RNase_PH domain-containing protein (B9D2), Gallus gallus

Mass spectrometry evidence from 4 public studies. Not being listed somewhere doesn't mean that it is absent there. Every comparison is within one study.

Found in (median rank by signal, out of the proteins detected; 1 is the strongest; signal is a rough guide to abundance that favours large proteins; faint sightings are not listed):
midbrain — rank 2200 of 5800 (1 study)
chondrogenic micromass culture — rank 2400 of 5900 (1 study)
bursa of Fabricius (Gallus gallus with Reticuloendotheliosis virus) — rank 3800 of 5600 (1 study)

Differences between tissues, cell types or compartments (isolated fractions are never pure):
Gallus gallus embryo cells | migrasomes (collagen) vs cell body | 1.4x lower (n=3)
Gallus gallus embryo cells | migrasomes (trypsin) vs cell body | 1.5x lower (n=2)